pcpS (Enterobactin synthase component D), Pseudomonas aeruginosa

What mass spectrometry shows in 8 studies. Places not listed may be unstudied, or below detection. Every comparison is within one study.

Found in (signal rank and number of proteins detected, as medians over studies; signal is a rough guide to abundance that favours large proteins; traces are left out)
- cultured cells (Pseudomonas aeruginosa with Pseudomonas phage WCHPA-P1)	no. 1700 of 3400 (1 study)
- cultured cells	no. 1900 of 3800 (6 studies, 830 to 2700)

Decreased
- Pseudomonas aeruginosa cultured in LB medium to early stationary phase | oxaborole-resistant mutant 11 vs wild type | 1.9-fold (n=4)